**Proteins in body cavity washes of uninfected wild three-spined sticklebacks (Gasterosteus aculeatus)**

Wild three-spined sticklebacks were caught from a lake in the White Sea basin and killed. Their body cavity was rinsed with buffer containing protease inhibitors, and the wash was cleared of cells and analysed by label-free mass spectrometry. These fish carried no tapeworms and serve as the baseline for the cavity fluid of fish infected with the cestode Schistocephalus solidus.

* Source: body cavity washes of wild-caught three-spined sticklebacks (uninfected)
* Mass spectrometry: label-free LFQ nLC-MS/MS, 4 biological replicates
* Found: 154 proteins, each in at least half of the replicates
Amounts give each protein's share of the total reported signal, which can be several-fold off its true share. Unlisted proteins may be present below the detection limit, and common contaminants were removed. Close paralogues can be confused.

gene or accession,protein,abundance (%)
G3NRQ2,Apolipoprotein A-Ib,20
G3NGT0,Apolipoprotein A-II,12
G3PK20,Serotransferrin,6.6
Q804E5,Beta globin,3.9
G3PLU8,Hemopexin,3
G3NMK8,SERPIN domain-containing protein,2.1
G3NS16,Cystatin kininogen-type domain-containing protein,2
G3Q4X5,"Complement component c3a, duplicate 5",1.9
G3NQA7,Fetuin B,1.6
G3NN36,Alpha-2-macroglobulin-like,1.3
G3PNE8,"Hemoglobin, alpha embryonic 5",1.3
G3PUE5,Alpha-2-HS-glycoprotein 2,1.2
G3PCV6,SERPIN domain-containing protein,0.98
G3NGR6,Apolipoprotein Eb,0.84
G3NQ97,Fetuin B,0.84
G3Q6T4,Sex hormone-binding globulin,0.76
G3PBT7,Si:ch1073-126c3.2,0.63
G3NDD6,Carboxylic ester hydrolase,0.58
G3NCW8,Apolipoprotein A-IV a,0.57
G3PD63,SERPIN domain-containing protein,0.57
G3NR25,Sushi domain-containing protein,0.49
G3NX96,Apple domain-containing protein,0.47
G3P628,Uncharacterized protein,0.47
G3ND27,"Prostaglandin D2 synthase b, tandem duplicate 1",0.45
G3NGS3,Apolipoprotein C-I,0.45
G3PUF6,Sushi domain-containing protein,0.44
G3NSL4,Ceruloplasmin,0.39
G3Q4W5,"Complement component c3a, duplicate 5",0.38
G3NR48,Plasminogen,0.36
G3PKA4,FABP domain-containing protein,0.34
G3PL98,GLOBIN domain-containing protein,0.33
G3P621,Uncharacterized protein,0.31
G3P5J3,Angiotensin 1-10,0.28
G3P6I9,Triosephosphate isomerase,0.28
G3N9S1,Inter-alpha-trypsin inhibitor heavy chain H3-like,0.28
G3NSC0,Peptidylprolyl isomerase,0.27
G3NG34,Peptidase S1 domain-containing protein,0.26
G3NGI8,Protein S100,0.24
G3QBF0,Superoxide dismutase,0.24
G3PRY9,Prothrombin,0.23
G3P4W2,LRRCT domain-containing protein,0.22
G3NGM9,Apolipoprotein A-IV a,0.21
G3PGZ5,Ig-like domain-containing protein,0.2
G3PY88,Annexin,0.19
G3PZJ8,Alpha-1-microglobulin,0.18
G3NHJ8,Adenosylhomocysteinase,0.17
G3P7L3,Glyceraldehyde-3-phosphate dehydrogenase,0.17
G3Q613,Thioredoxin,0.17
G3Q1B8,Complement component 6,0.17
G3N738,Peptidyl-prolyl cis-trans isomerase,0.16
G3NNM8,Alpha-2-macroglobulin-like,0.16
G3NIT1,"Ribosomal protein, large, P1",0.15
G3NH29,14_3_3 domain-containing protein,0.15
G3QBM9,"Complement factor b, like",0.15
G3PFN3,Uncharacterized protein,0.14
G3P9W0,SERPIN domain-containing protein,0.14
G3NRB0,Gp_dh_N domain-containing protein,0.14
G3Q5U8,Peroxiredoxin-1,0.14
G3NU83,"Retinol binding protein 4, plasma",0.13
G3NGS6,Fatty acid binding protein 11a,0.13
G3N594,trypsin,0.13
G3PTV9,Uncharacterized protein,0.12
G3Q4H0,"Complement component c3a, duplicate 5",0.12
G3NKU7,Peptidase S1 domain-containing protein,0.12
G3NPV0,SUEL-type lectin domain-containing protein,0.11
F7,Coagulation factor VIIi,0.1
G3Q0J6,AHNAK nucleoprotein,0.1
G3Q8G8,Lumican,0.097
G3NLR9,ADF-H domain-containing protein,0.096
G3N5Z9,Ig-like domain-containing protein,0.096
TPM4,Tropomyosin 4a,0.096
G3P2I6,EF-hand domain-containing protein,0.093
G3PGL7,F5/8 type C domain-containing protein,0.091
G3NEJ0,Histone H2A,0.091
G3NUZ2,Complement component 7a,0.088
G3NH26,Malate dehydrogenase,0.088
G3PP62,IF rod domain-containing protein,0.087
PNP,Inosine-guanosine phosphorylase,0.086
G3PHA5,Tr-type G domain-containing protein,0.083
G3NPB1,PKS_ER domain-containing protein,0.08
G3PS46,Ferritin,0.08
G3Q4A9,Fibrinopeptide A,0.079
G3PPF2,Glutathione transferase,0.078
G3N816,2-phospho-D-glycerate hydro-lyase,0.077
G3PTJ2,Complement component C9,0.076
G3Q1L3,Fructose-bisphosphate aldolase,0.076
G3NPZ4,"Fatty acid binding protein 3, muscle and heart",0.075
G3NZ99,Si:ch1073-416d2.3,0.074
G3PDN8,4-hydroxyphenylpyruvate dioxygenase,0.074
G3NLI3,Bulb-type lectin domain-containing protein,0.072
G3PCE2,Annexin,0.072
G3NZ55,Eukaryotic translation initiation factor 4Bb,0.071
G3NIK0,Aldedh domain-containing protein,0.068
G3NGJ4,Protein S100,0.067
G3NY35,Fructose-bisphosphate aldolase,0.065
G3N8M1,Anaphylatoxin-like domain-containing protein,0.065
G3NTN9,"Myosin, light chain 1, alkali",0.065
G3PY12,Cofilin 1,0.063
G3NRP8,Hcy-binding domain-containing protein,0.061
G3NX35,2-phospho-D-glycerate hydro-lyase,0.058
G3N821,Profilin,0.057
G3PPK5,Carbonic anhydrase,0.054
G3NCE8,Cadherin 31,0.053
G3PWI3,78 kDa glucose-regulated protein,0.052
G3PCL6,Tubulin alpha chain,0.052
G3P723,Apolipoprotein M,0.052
G3PHZ7,Protein LEG1 homolog,0.052
G3PK17,Antithrombin-III,0.051
G3N8K7,NTR domain-containing protein,0.05
G3Q2E2,Protein disulfide-isomerase,0.048
G3P2Q4,Nucleolin,0.048
G3PQW8,Fibronectin,0.047
G3NMA2,Inositol-1-monophosphatase,0.045
AK1,Nucleoside-diphosphate kinase,0.045
G3P2D0,Glutaredoxin (thioltransferase),0.044
MYL12B,Myosin light chain 12B,0.043
G3QA91,Peroxiredoxin-5,0.043
G3NRU1,Hcy-binding domain-containing protein,0.042
G3Q9J7,Inter-alpha-trypsin inhibitor heavy chain 2,0.039
G3PVY9,40S ribosomal protein S8,0.037
G3NMY8,Alpha-2-macroglobulin-like,0.037
G3NRK0,40S_SA_C domain-containing protein,0.035
G3PR69,NAC-A/B domain-containing protein,0.034
G3P546,"Apolipoprotein Bb, tandem duplicate 2",0.033
G3NHE7,14_3_3 domain-containing protein,0.033
G3P3U5,Carboxypeptidase A1 (pancreatic),0.032
G3NRG4,Ferritin,0.032
G3PJ29,Rho GDP dissociation inhibitor (GDI) alpha,0.031
G3NFU3,Methanethiol oxidase,0.031
G3NTE4,Hyaluronan binding protein 2,0.03
G3PR82,Nucleoside diphosphate kinase,0.03
G3NQ86,Cystatin fetuin-B-type domain-containing protein,0.03
G3NXB8,Glutathione S-transferase rho,0.027
G3NYX9,Plastin-2,0.026
G3Q3A5,SET nuclear proto-oncogene b,0.025
G3P6R2,Transketolase b,0.025
G3P6S6,"Heat shock protein 90, beta (grp94), member 1",0.024
G3NRF8,Transgelin,0.023
G3Q1V3,"Serpin peptidase inhibitor, clade G (C1 inhibitor), member 1",0.022
G3PSR5,Scinderin like b,0.021
G3Q4A3,Fibrinogen beta chain,0.02
G3Q8J4,"Complement component c3b, tandem duplicate 2",0.02
G3P5B7,SMB domain-containing protein,0.019
G3NSQ4,Tubulin beta chain,0.017
G3PVC6,Complement component 8 subunit beta,0.016
G3NI19,IF rod domain-containing protein,0.015
G3NJ74,Carnosine dipeptidase 2,0.015
G3PPM4,NTR domain-containing protein,0.014
RPS3,DNA-(apurinic or apyrimidinic site) lyase,0.013
G3PXC5,Fibrinogen gamma chain,0.012
G3QB07,Vitronectin b,0.011
G3NEJ1,H15 domain-containing protein,0.0072
G3PY72,Annexin,0.0043
ACTN4,Actinin alpha 4,0.0034

Apolipoproteins A-I and A-II lead the list, followed by transferrin, hemopexin, serpins, fetuins, complement C3 and alpha-2-macroglobulin, so the cavity fluid closely resembles blood plasma. Globin chains probably reflect some blood that entered the wash.